## GH16 domain-containing protein (PADG_07819), Paracoccidioides brasiliensis

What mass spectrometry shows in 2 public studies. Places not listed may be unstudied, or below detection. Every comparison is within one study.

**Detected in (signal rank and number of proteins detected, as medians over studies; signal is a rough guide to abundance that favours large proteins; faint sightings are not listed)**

• yeast cells  rank 87 of 1200 (1 study)
• cultured cells  rank 120 of 1800 (1 study)

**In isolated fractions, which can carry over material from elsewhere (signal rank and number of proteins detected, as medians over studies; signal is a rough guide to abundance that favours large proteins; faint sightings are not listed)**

• cultured cells, extracellular vesicles  rank 160 of 660 (1 study)